## Fecal metabolites after four weeks of low-dose (1%) carbon tetrachloride in mice, positive mode

Mice received intraperitoneal injections of 1% carbon tetrachloride (CCl4) in olive oil three times a week for four weeks and were compared with mice given olive oil alone. CCl4 is converted in the liver by cytochrome P450 2E1 into a reactive trichloromethyl radical, and repeated dosing is a standard model of chronic liver injury and fibrosis. Feces were taken 24 h after the last injection and analysed by targeted positive-mode LC-MS.

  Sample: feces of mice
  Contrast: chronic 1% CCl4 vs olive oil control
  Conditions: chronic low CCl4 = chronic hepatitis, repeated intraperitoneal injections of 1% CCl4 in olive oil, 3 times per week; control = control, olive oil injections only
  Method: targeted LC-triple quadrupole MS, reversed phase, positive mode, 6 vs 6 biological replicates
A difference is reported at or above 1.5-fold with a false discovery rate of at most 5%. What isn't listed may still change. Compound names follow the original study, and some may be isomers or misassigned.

Of 67 compounds tested, none was higher and 1 lower in “chronic low CCl4” than in “control”.

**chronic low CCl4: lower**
molecule	fold	same_direction_in
Hydroxyphenylpyruvic acid	6.2x	6/6

4-Hydroxyphenylpyruvic acid, an intermediate of tyrosine breakdown, was lower after CCl4. It is one of the weakest signals in the panel, so its measurement sits near the low end of the assay's range.